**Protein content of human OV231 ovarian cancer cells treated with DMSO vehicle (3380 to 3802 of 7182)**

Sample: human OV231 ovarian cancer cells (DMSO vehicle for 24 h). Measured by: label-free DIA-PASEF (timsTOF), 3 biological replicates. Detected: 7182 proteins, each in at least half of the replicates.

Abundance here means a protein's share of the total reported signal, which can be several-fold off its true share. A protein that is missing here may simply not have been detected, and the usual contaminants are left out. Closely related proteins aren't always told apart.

gene	protein name	amount (ppm)
UBE2E2	Ubiquitin-conjugating enzyme E2 E2	38
FBXO28	F-box only protein 28	38
DENR	Density-regulated protein	38
JPT2	Jupiter microtubule associated homolog 2	38
INTS5	Integrator complex subunit 5	38
TRIM24	Transcription intermediary factor 1-alpha	38
GMDS	GDP-mannose 4,6 dehydratase	38
CACNA2D1	Voltage-dependent calcium channel subunit alpha-2/delta-1	38
QTRT1	Queuine tRNA-ribosyltransferase catalytic subunit 1	38
ADCK1	AarF domain-containing protein kinase 1	38
NDUFAF5	Arginine-hydroxylase NDUFAF5, mitochondrial	38
SMIM13	Small integral membrane protein 13	38
SART3	Spliceosome associated factor 3, U4/U6 recycling protein	38
TMEM87B	Transmembrane protein 87B	38
ATF7	Cyclic AMP-dependent transcription factor ATF-7	38
GUK1	Guanylate kinase	38
MRGBP	MRG/MORF4L-binding protein	38
DIAPH3	Protein diaphanous homolog 3	38
C2orf69	Mitochondrial protein C2orf69	38
GON4L	GON-4-like protein	38
TMEM9B	Transmembrane protein 9B	38
ASPHD1	Aspartate beta-hydroxylase domain-containing protein 1	38
GOLGA4	Golgin subfamily A member 4	37
RBM7	RNA-binding protein 7	37
PKP3	Plakophilin-3	37
NR2F1	COUP transcription factor 1	37
EPHX4	Epoxide hydrolase 4	37
APTX	Aprataxin	37
YIPF6	Protein YIPF6	37
MICU1	Calcium uptake protein 1, mitochondrial	37
RAB19	Ras-related protein Rab-19	37
UNC45A	Protein unc-45 homolog A	37
PPP4R1	Serine/threonine-protein phosphatase 4 regulatory subunit 1	37
TMEM63A	Mechanosensitive cation channel TMEM63A	37
CHD2	Chromodomain-helicase-DNA-binding protein 2	37
CXADR	Coxsackievirus and adenovirus receptor	37
NR2F6	Nuclear receptor subfamily 2 group F member 6	37
VTA1	Vacuolar protein sorting-associated protein VTA1 homolog	37
SNX9	Sorting nexin-9	37
SEC24B	Protein transport protein Sec24B	37
ANKFY1	Rabankyrin-5	37
TNPO3	Transportin-3	37
SLC6A9	Sodium- and chloride-dependent glycine transporter 1	37
TMOD3	Tropomodulin-3	37
MTPN	Myotrophin	37
IPO4	Importin-4	37
TAF9B	Transcription initiation factor TFIID subunit 9B	37
PGM2	Phosphopentomutase	37
EHD4	EH domain-containing protein 4	37
ATF1	Cyclic AMP-dependent transcription factor ATF-1	37
KDM4B	Lysine-specific demethylase 4B	37
DCAKD	Dephospho-CoA kinase domain-containing protein	37
KCT2	Keratinocyte-associated transmembrane protein 2	37
JMJD1C	Probable JmjC domain-containing histone demethylation protein 2C	37
TSN	Translin	37
ISG15	Ubiquitin-like protein ISG15	37
CLU	Clusterin	37
DDX55	ATP-dependent RNA helicase DDX55	37
HABP4	Intracellular hyaluronan-binding protein 4	37
NOA1	Nitric oxide-associated protein 1	37
PCBD1	Pterin-4-alpha-carbinolamine dehydratase	37
ORC2	Origin recognition complex subunit 2	37
GPAT3	Glycerol-3-phosphate acyltransferase 3	37
INF2	Inverted formin-2	37
IBTK	Inhibitor of Bruton tyrosine kinase	37
TRIM4	E3 ubiquitin-protein ligase TRIM4	37
RAP1GDS1	Rap1 GTPase-GDP dissociation stimulator 1	37
STBD1	Starch-binding domain-containing protein 1	37
CIT	Citron Rho-interacting kinase	37
SLC30A5	Proton-coupled zinc antiporter SLC30A5	37
ERCC3	General transcription and DNA repair factor IIH helicase/translocase subunit XPB	37
SMG6	Telomerase-binding protein EST1A	37
SELENOM	Selenoprotein M	37
MFSD10	Major facilitator superfamily domain-containing protein 10	37
TYSND1	Peroxisomal leader peptide-processing protease	37
SDR39U1	Epimerase family protein SDR39U1	36
UBE2K	Ubiquitin-conjugating enzyme E2 K	36
ANKIB1	Ankyrin repeat and IBR domain-containing protein 1	36
SRCAP	Helicase SRCAP	36
XRN1	5'-3' exoribonuclease 1	36
XPO4	Exportin-4	36
MTOR	Serine/threonine-protein kinase mTOR	36
STEAP3	Metalloreductase STEAP3	36
SLC16A3	Monocarboxylate transporter 4	36
KAT5	Histone acetyltransferase KAT5	36
RNF121	E3 ubiquitin ligase RNF121	36
VANGL1	Vang-like protein 1	36
CLNS1A	Methylosome subunit pICln	36
ALDH4A1	Delta-1-pyrroline-5-carboxylate dehydrogenase, mitochondrial	36
AKAP11	A-kinase anchor protein 11	36
LRRC1	Leucine-rich repeat-containing protein 1	36
LONP2	Lon protease homolog 2, peroxisomal	36
TRMT1L	tRNA (guanine(27)-N(2))-dimethyltransferase	36
STX6	Syntaxin-6	36
ADGRL2	Adhesion G protein-coupled receptor L2	36
AASDHPPT	L-aminoadipate-semialdehyde dehydrogenase-phosphopantetheinyl transferase	36
SELENON	Selenoprotein N	36
L3MBTL3	Lethal(3)malignant brain tumor-like protein 3	36
PELO	Protein pelota homolog	36
RPP40	Ribonuclease P protein subunit p40	36
MT-CYB	Cytochrome b	36
ENDOD1	Endonuclease domain-containing 1 protein	36
UBE2T	Ubiquitin-conjugating enzyme E2 T	36
MBOAT2	Membrane-bound glycerophospholipid O-acyltransferase 2	36
HAT1	Histone acetyltransferase type B catalytic subunit	36
DUSP12	Dual specificity protein phosphatase 12	36
MRPL51	Large ribosomal subunit protein mL51	36
CHPF	Chondroitin sulfate synthase 2	36
SMC6	Structural maintenance of chromosomes protein 6	36
PIP5K1A	Phosphatidylinositol 4-phosphate 5-kinase type-1 alpha	36
NEPRO	Nucleolus and neural progenitor protein	36
ARHGEF1	Rho guanine nucleotide exchange factor 1	36
TMEM87A	Transmembrane protein 87A	36
DOLK	Dolichol kinase	36
LACTB	Serine beta-lactamase-like protein LACTB, mitochondrial	36
GCLC	Glutamate--cysteine ligase catalytic subunit	36
EIF3K	Eukaryotic translation initiation factor 3 subunit K	36
CFH	Complement factor H	36
AURKA	Aurora kinase A	36
TAF2	Transcription initiation factor TFIID subunit 2	36
PEX1	Peroxisomal ATPase PEX1	36
ANKRD54	Ankyrin repeat domain-containing protein 54	35
RND3	Rho-related GTP-binding protein RhoE	35
PPP1CC	Serine/threonine-protein phosphatase PP1-gamma catalytic subunit	35
PSMG4	Proteasome assembly chaperone 4	35
ME3	NADP-dependent malic enzyme, mitochondrial	35
MSRB3	Methionine-R-sulfoxide reductase B3	35
PTPN11	Tyrosine-protein phosphatase non-receptor type 11	35
PLGRKT	Plasminogen receptor (KT)	35
ELMOD2	ELMO domain-containing protein 2	35
TUBB8	Tubulin beta-8 chain	35
MPV17	Mitochondrial inner membrane protein Mpv17	35
NIBAN1	Protein Niban 1	35
SPAG9	C-Jun-amino-terminal kinase-interacting protein 4	35
MCOLN1	Mucolipin-1	35
ZDHHC20	Palmitoyltransferase ZDHHC20	35
PEX6	Peroxisomal ATPase PEX6	35
RFFL	E3 ubiquitin-protein ligase rififylin	35
CEBPB	CCAAT/enhancer-binding protein beta	35
ARPC1A	Actin-related protein 2/3 complex subunit 1A	35
POLA1	DNA polymerase alpha catalytic subunit	35
ZNF787	Zinc finger protein 787	35
IPO11	Importin-11	35
NHLRC2	NHL repeat-containing protein 2	35
RB1CC1	RB1-inducible coiled-coil protein 1	35
STRN4	Striatin-4	35
AMPD2	AMP deaminase 2	35
ENO2	Gamma-enolase	35
RO60	RNA-binding protein RO60	35
HIP1	Huntingtin-interacting protein 1	35
DHX38	Pre-mRNA-splicing factor ATP-dependent RNA helicase PRP16	35
VPS16	Vacuolar protein sorting-associated protein 16 homolog	35
CENPT	Centromere protein T	35
SEC23IP	SEC23-interacting protein	35
MTA3	Metastasis-associated protein MTA3	35
PSEN1	Presenilin-1	35
MICB	MHC class I polypeptide-related sequence B	35
RPRD1A	Regulation of nuclear pre-mRNA domain-containing protein 1A	35
DOCK7	Dedicator of cytokinesis protein 7	35
OSGEPL1	tRNA N6-adenosine threonylcarbamoyltransferase, mitochondrial	35
GTF3C4	General transcription factor 3C polypeptide 4	35
ORC4	Origin recognition complex subunit 4	35
COPS6	COP9 signalosome complex subunit 6	35
SPIN1	Spindlin-1	35
RNF113A	E3 ubiquitin-protein ligase RNF113A	35
BRD7	Bromodomain-containing protein 7	35
UBA2	SUMO-activating enzyme subunit 2	35
TNFAIP2	Tumor necrosis factor alpha-induced protein 2	35
PDLIM3	PDZ and LIM domain protein 3	35
TMEM256	Transmembrane protein 256	35
ELP1	Elongator complex protein 1	35
PRNP	Major prion protein	35
MTFMT	Methionyl-tRNA formyltransferase, mitochondrial	35
TRIM33	E3 ubiquitin-protein ligase TRIM33	35
STIM2	Stromal interaction molecule 2	35
NKTR	NK-tumor recognition protein	35
RABL6	Rab-like protein 6	35
CSNK1G3	Casein kinase I isoform gamma-3	35
KCTD5	BTB/POZ domain-containing protein KCTD5	35
ABCB1	ATP-dependent translocase ABCB1	35
PRKAB1	5'-AMP-activated protein kinase subunit beta-1	35
PUS7	Pseudouridylate synthase 7 homolog	35
PIGG	GPI ethanolamine phosphate transferase 2, catalytic subunit	35
TPM1	Tropomyosin alpha-1 chain	34
TRIM27	Zinc finger protein RFP	34
UBE3A	Ubiquitin-protein ligase E3A	34
PEX5	Peroxisomal targeting signal 1 receptor	34
RAP2C	Ras-related protein Rap-2c	34
NUP42	Nucleoporin NUP42	34
BRK1	Protein BRICK1	34
KIN	DNA/RNA-binding protein KIN17	34
SAE1	SUMO-activating enzyme subunit 1	34
RAB6D/RAB6C	Ras-related protein Rab-6D	34
SGTA	Small glutamine-rich tetratricopeptide repeat-containing protein alpha	34
TRIT1	tRNA dimethylallyltransferase	34
CUX1	Homeobox protein cut-like 1	34
CIAO2B	Cytosolic iron-sulfur assembly component 2B	34
C6orf120	UPF0669 protein C6orf120	34
MRPL36	Large ribosomal subunit protein bL36m	34
SLC37A4	Glucose-6-phosphate exchanger SLC37A4	34
RFC5	Replication factor C subunit 5	34
PCGF1	Polycomb group RING finger protein 1	34
CERS4	Ceramide synthase 4	34
AARS2	Alanine--tRNA ligase, mitochondrial	34
TMEM231	Transmembrane protein 231	34
DHX33	ATP-dependent RNA helicase DHX33	34
SLC39A7	Zinc transporter SLC39A7	34
PDSS2	All trans-polyprenyl-diphosphate synthase PDSS2	34
ESS2	Splicing factor ESS-2 homolog	34
PTPN14	Tyrosine-protein phosphatase non-receptor type 14	34
OSBP	Oxysterol-binding protein 1	34
CNTNAP1	Contactin-associated protein 1	34
RAD18	E3 ubiquitin-protein ligase RAD18	34
TFG	Protein TFG	34
LIMS1	LIM and senescent cell antigen-like-containing domain protein 1	34
TRUB2	Pseudouridylate synthase TRUB2, mitochondrial	34
DCTN1	Dynactin subunit 1	34
SIX4	Homeobox protein SIX4	34
FARSA	Phenylalanine--tRNA ligase alpha subunit	34
SAMHD1	Deoxynucleoside triphosphate triphosphohydrolase SAMHD1	34
PDLIM7	PDZ and LIM domain protein 7	34
RBM5	RNA-binding protein 5	34
PPP1R15B	Protein phosphatase 1 regulatory subunit 15B	34
FAM210A	Protein FAM210A	34
ZNF800	Zinc finger protein 800	34
B4GAT1	Beta-1,4-glucuronyltransferase 1	34
SLC30A7	Zinc transporter 7	34
TMED1	Transmembrane emp24 domain-containing protein 1	34
COA6	Cytochrome c oxidase assembly factor 6 homolog	34
OXSR1	Serine/threonine-protein kinase OSR1	34
LAMA1	Laminin subunit alpha-1	34
PYGL	Glycogen phosphorylase, liver form	34
MAD1L1	Mitotic spindle assembly checkpoint protein MAD1	34
ANAPC16	Anaphase-promoting complex subunit 16	34
PSMG3	Proteasome assembly chaperone 3	34
PFN2	Profilin-2	34
EIF2AK3	Eukaryotic translation initiation factor 2-alpha kinase 3	34
PHYH	Phytanoyl-CoA dioxygenase, peroxisomal	34
LOXL2	Lysyl oxidase homolog 2	34
NAPG	Gamma-soluble NSF attachment protein	34
DHX57	Putative ATP-dependent RNA helicase DHX57	34
RETREG3	Reticulophagy regulator 3	34
CSK	Tyrosine-protein kinase CSK	34
UBE2Q1	Ubiquitin-conjugating enzyme E2 Q1	34
TENT4B	Terminal nucleotidyltransferase 4B	34
RAB31	Ras-related protein Rab-31	34
GINS3	DNA replication complex GINS protein PSF3	34
ADK	Adenosine kinase	34
SEPTIN6	Septin-6	34
PKN2	Serine/threonine-protein kinase N2	34
SMARCE1	SWI/SNF-related matrix-associated actin-dependent regulator of chromatin subfamily E member 1	34
B3GALT6	Beta-1,3-galactosyltransferase 6	33
HIRA	Protein HIRA	33
JADE2	E3 ubiquitin-protein ligase Jade-2	33
WWC2	Protein WWC2	33
TOP3A	DNA topoisomerase 3-alpha	33
MED26	Mediator of RNA polymerase II transcription subunit 26	33
FDX2	Ferredoxin-2, mitochondrial	33
RFK	Riboflavin kinase	33
POLR2E	DNA-directed RNA polymerases I, II, and III subunit RPABC1	33
TUBGCP2	Gamma-tubulin complex component 2	33
ARL13B	ADP-ribosylation factor-like protein 13B	33
ZKSCAN1	Zinc finger protein with KRAB and SCAN domains 1	33
AKAP8	A-kinase anchor protein 8	33
DNPEP	Aspartyl aminopeptidase	33
CTPS1	CTP synthase 1	33
WDFY3	WD repeat and FYVE domain-containing protein 3	33
ZMAT2	Zinc finger matrin-type protein 2	33
ZDHHC13	Palmitoyltransferase ZDHHC13	33
HINT3	Adenosine 5'-monophosphoramidase HINT3	33
MEN1	Menin	33
GOLGA3	Golgin subfamily A member 3	33
ZNF888	Zinc finger protein 888	33
MMAB	Corrinoid adenosyltransferase MMAB	33
C19orf47	Uncharacterized protein C19orf47	33
SCAMP4	Secretory carrier-associated membrane protein 4	33
CKAP2	Cytoskeleton-associated protein 2	33
GBF1	Golgi-specific brefeldin A-resistance guanine nucleotide exchange factor 1	33
IMPA1	Inositol monophosphatase 1	33
LY75	Lymphocyte antigen 75	33
C6orf89	Bombesin receptor-activated protein C6orf89	33
GCC2	GRIP and coiled-coil domain-containing protein 2	33
PDK1	[Pyruvate dehydrogenase (acetyl-transferring)] kinase isozyme 1, mitochondrial	33
TUBA1A	Tubulin alpha-1A chain	33
ATP7A	Copper-transporting ATPase 1	33
WASHC4	WASH complex subunit 4	33
DDX19A	ATP-dependent RNA helicase DDX19A	33
ENO3	Beta-enolase	33
RIC8A	Chaperone Ric-8A	33
ABHD6	Monoacylglycerol lipase ABHD6	33
FBXO17	F-box only protein 17	33
MAP4K4	Mitogen-activated protein kinase kinase kinase kinase 4	33
CFAP36	Cilia- and flagella-associated protein 36	33
SEC16A	Protein transport protein Sec16A	33
ELOVL5	Very long chain fatty acid elongase 5	33
ARMT1	Damage-control phosphatase ARMT1	33
NUTF2	Nuclear transport factor 2	33
SLC6A6	Sodium- and chloride-dependent taurine transporter	33
RBM26	RNA-binding protein 26	33
ATRN	Attractin	33
ALDH1L2	Mitochondrial 10-formyltetrahydrofolate dehydrogenase	32
ARHGAP29	Rho GTPase-activating protein 29	32
WDR48	WD repeat-containing protein 48	32
ZNF462	Zinc finger protein 462	32
TRIM13	E3 ubiquitin-protein ligase TRIM13	32
TMA7	Translation machinery-associated protein 7	32
UBL4A	Ubiquitin-like protein 4A	32
TASOR2	Protein TASOR 2	32
MED28	Mediator of RNA polymerase II transcription subunit 28	32
JUND	Transcription factor JunD	32
FSAF1	40S small subunit processome assembly factor 1	32
SNX13	Sorting nexin-13	32
MCMBP	Mini-chromosome maintenance complex-binding protein	32
ROMO1	Reactive oxygen species modulator 1	32
TGFBR1	TGF-beta receptor type-1	32
GPHN	Gephyrin	32
PFDN6	Prefoldin subunit 6	32
PDXK	Pyridoxal kinase	32
YAP1	Transcriptional coactivator YAP1	32
AP1S3	AP-1 complex subunit sigma-3	32
PLXNA1	Plexin-A1	32
PECR	Peroxisomal trans-2-enoyl-CoA reductase	32
MED1	Mediator of RNA polymerase II transcription subunit 1	32
SIRT3	NAD-dependent protein deacetylase sirtuin-3, mitochondrial	32
CCNL1	Cyclin-L1	32
PIEZO1	Piezo-type mechanosensitive ion channel component 1	32
ADNP2	Activity-dependent neuroprotector homeobox protein 2	32
STAMBP	STAM-binding protein	32
PTPRG	Receptor-type tyrosine-protein phosphatase gamma	32
BRD3	Bromodomain-containing protein 3	32
CLSTN1	Calsyntenin-1	32
POLR2J	DNA-directed RNA polymerase II subunit RPB11-a	32
LSR	Lipolysis-stimulated lipoprotein receptor	32
COTL1	Coactosin-like protein	32
SPR	Sepiapterin reductase	32
MLF2	Myeloid leukemia factor 2	32
INTS1	Integrator complex subunit 1	32
TMUB2	Transmembrane and ubiquitin-like domain-containing protein 2	32
WWP2	NEDD4-like E3 ubiquitin-protein ligase WWP2	32
SARM1	NAD(+) hydrolase SARM1	32
FCF1	rRNA-processing protein FCF1 homolog	32
LIAT1	Protein LIAT1	32
SNX14	Sorting nexin-14	32
KIFC1	Kinesin-like protein KIFC1	32
ACSF2	Medium-chain acyl-CoA ligase ACSF2, mitochondrial	32
C19orf25	UPF0449 protein C19orf25	32
MYO1D	Unconventional myosin-Id	32
THAP12	52 kDa repressor of the inhibitor of the protein kinase	32
ZDHHC5	Palmitoyltransferase ZDHHC5	32
MARK2	Serine/threonine-protein kinase MARK2	32
NRBP1	Nuclear receptor-binding protein	32
UQCRFS1P1	Putative cytochrome b-c1 complex subunit Rieske-like protein 1	32
OXSM	3-oxoacyl-[acyl-carrier-protein] synthase, mitochondrial	32
SEMA4C	Semaphorin-4C	32
FUT8	Alpha-(1,6)-fucosyltransferase	32
NEK6	Serine/threonine-protein kinase Nek6	32
MYO18A	Unconventional myosin-XVIIIa	32
SIRPA	Tyrosine-protein phosphatase non-receptor type substrate 1	32
METTL13	eEF1A lysine and N-terminal methyltransferase	32
SHMT1	Serine hydroxymethyltransferase, cytosolic	32
TMEM135	Transmembrane protein 135	31
ABCA2	ATP-binding cassette sub-family A member 2	31
CWC27	Spliceosome-associated protein CWC27 homolog	31
ILKAP	Integrin-linked kinase-associated serine/threonine phosphatase 2C	31
SENP2	Sentrin-specific protease 2	31
SUGT1	Protein SGT1 homolog	31
ZBTB7B	Zinc finger and BTB domain-containing protein 7B	31
MTF2	Metal-response element-binding transcription factor 2	31
MOB4	MOB-like protein phocein	31
LMTK2	Serine/threonine-protein kinase LMTK2	31
NUDCD3	NudC domain-containing protein 3	31
DUSP11	RNA/RNP complex-1-interacting phosphatase	31
TMEM177	Transmembrane protein 177	31
FAF1	FAS-associated factor 1	31
PLSCR3	Phospholipid scramblase 3	31
RBPJ	Recombining binding protein suppressor of hairless	31
NDUFB11	NADH dehydrogenase [ubiquinone] 1 beta subcomplex subunit 11, mitochondrial	31
LRRC8A	Volume-regulated anion channel subunit LRRC8A	31
UBE2O	(E3-independent) E2 ubiquitin-conjugating enzyme	31
GRPEL2	GrpE protein homolog 2, mitochondrial	31
PI4KA	Phosphatidylinositol 4-kinase alpha	31
TK1	Thymidine kinase, cytosolic	31
HSPA1L	Heat shock 70 kDa protein 1-like	31
NAGK	N-acetyl-D-glucosamine kinase	31
DCXR	L-xylulose reductase	31
FBXW11	F-box/WD repeat-containing protein 11	31
EPB41L5	Band 4.1-like protein 5	31
BCCIP	BRCA2 and CDKN1A-interacting protein	31
NUDT9	ADP-ribose pyrophosphatase, mitochondrial	31
YIPF3	Protein YIPF3	31
TCAF1	TRPM8 channel-associated factor 1	31
GDE1	Glycerophosphodiester phosphodiesterase 1	31
ASPM	Abnormal spindle-like microcephaly-associated protein	31
ZDHHC17	Palmitoyltransferase ZDHHC17	31
MEPCE	7SK snRNA methylphosphate capping enzyme	31
ITCH	E3 ubiquitin-protein ligase Itchy homolog	31
PHPT1	14 kDa phosphohistidine phosphatase	31
HSP90AB3P	Putative heat shock protein HSP 90-beta-3	31
MIGA1	Mitoguardin 1	31
SHCBP1	SHC SH2 domain-binding protein 1	31
PDE3B	cGMP-inhibited 3',5'-cyclic phosphodiesterase 3B	31
POTEJ	POTE ankyrin domain family member J	31
SIK2	Serine/threonine-protein kinase SIK2	31
AMOTL2	Angiomotin-like protein 2	31
GOLGA1	Golgin subfamily A member 1	31
TSPAN3	Tetraspanin-3	31
COMMD2	COMM domain-containing protein 2	31
MARCKSL1	MARCKS-related protein	31
CAPN2	Calpain-2 catalytic subunit	31
DNAJC25	DnaJ homolog subfamily C member 25	31
SLC7A11	Cystine/glutamate transporter	31
CPM	Carboxypeptidase M	31
APEH	Acylamino-acid-releasing enzyme	31
MTRES1	Mitochondrial transcription rescue factor 1	31
PEDS1	Plasmanylethanolamine desaturase 1	31
LGMN	Legumain	31
HPCAL1	Hippocalcin-like protein 1	31
ERC1	ELKS/Rab6-interacting/CAST family member 1	31
PCBD2	Pterin-4-alpha-carbinolamine dehydratase 2	31
CDC27	Cell division cycle protein 27 homolog	31
TNRC6A	Trinucleotide repeat-containing gene 6A protein	31
MCTS1	Malignant T-cell-amplified sequence 1	31
SLC25A26	Mitochondrial S-adenosylmethionine carrier protein	31